PA14_42160 (Circularly permuted ATP-grasp type 2 domain-containing protein) in Pseudomonas aeruginosa

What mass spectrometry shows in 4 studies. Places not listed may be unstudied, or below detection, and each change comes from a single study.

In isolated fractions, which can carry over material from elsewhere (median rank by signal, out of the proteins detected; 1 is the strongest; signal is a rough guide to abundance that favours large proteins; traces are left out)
cultured cells, polyphosphate granule-enriched pellet; rank 170 of 720 (1 study)

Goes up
10 µM calprotectin vs untreated, in Pseudomonas aeruginosa PA14 cells grown in metal-replete chemically defined medium: 9x (n=5)
10 h vs 1 h of growth, in Pseudomonas aeruginosa PA14 liquid cultures: 1.6x (n=4)

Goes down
24 h carbon starvation (after nitrogen starvation) vs 48 h nitrogen starvation, in Pseudomonas aeruginosa UCBPP-PA14 cells in MOPS minimal medium: 2x (n=4)
nutrient-replete growth vs 48 h nitrogen starvation, in Pseudomonas aeruginosa UCBPP-PA14 cells in MOPS minimal medium: 28x (n=4)